**6-Methylnicotinamide**

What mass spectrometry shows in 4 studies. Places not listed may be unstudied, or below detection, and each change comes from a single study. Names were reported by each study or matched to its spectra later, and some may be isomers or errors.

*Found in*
  liver (Macaca fascicularis)	1 study
  hepatic portal vein serum (Macaca fascicularis)	1 study
  tumor-associated myeloid cells (Mus musculus)	1 study
  kidney (Mus musculus)	1 study
  white adipose tissue (Mus musculus)	1 study

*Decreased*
  skeletonised bone after 219-872 days outdoors vs fresh bone before placement [anterior midshaft tibial cortical bone of human female body donors]: 51-fold (n=4)
  radiation plus nanoparticle therapy vs radiation alone [Gr1-positive tumor-associated myeloid cells isolated by magnetic beads from brain tumors of glioma-bearing mice]: 5.3-fold (n=3)
  CLP sepsis (24 h) vs sham surgery, both given serine [white adipose tissue of mice]: 1.7-fold (n=4)